# Danio rerio si:dkey-65b12.6 Si:dkey-65b12.6

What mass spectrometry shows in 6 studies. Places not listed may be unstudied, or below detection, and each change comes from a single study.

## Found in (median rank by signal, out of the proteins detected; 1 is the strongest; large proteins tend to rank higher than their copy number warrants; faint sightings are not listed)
* gastrointestinal tract: no. 200 of 1700 (1 study)
* atrium: no. 1000 of 5300 (1 study)
* embryo: no. 1100 of 4600 (2 studies, 990 to 1300)
* larva: no. 1800 of 6000 (1 study)
* larval trunk: no. 1900 of 5700 (1 study)
* ventricle: no. 1900 of 5000 (1 study)